Os01g0839900 – Os01g0839900 protein, Oryza sativa

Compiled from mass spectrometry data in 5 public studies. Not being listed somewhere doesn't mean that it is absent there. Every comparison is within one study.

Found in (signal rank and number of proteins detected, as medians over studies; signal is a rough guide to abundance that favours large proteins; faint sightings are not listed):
- shoot (Oryza sativa with Rhizoctonia solani): #120 of 4300 (1 study)
- shoot: #140 of 4300 (1 study)
- cultured cells: #100 of 1900 (1 study)
- leaf: #1400 of 7700 (2 studies, 460 to 2400)
- seed: #2700 of 6000 (1 study)
- seedling: #2400 of 4200 (1 study)

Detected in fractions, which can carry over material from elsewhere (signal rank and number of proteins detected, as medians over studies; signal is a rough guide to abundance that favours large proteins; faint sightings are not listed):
- shoot, extracellular vesicles: #360 of 3900 (1 study)
- shoot, extracellular vesicles (Oryza sativa with Rhizoctonia solani): #570 of 3300 (1 study)

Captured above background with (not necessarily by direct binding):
- pull-downs from native extracts of 2-week-old rice seedlings; pull-down from GPX1-overexpressing line vs wild type: 3.2-fold (n=3)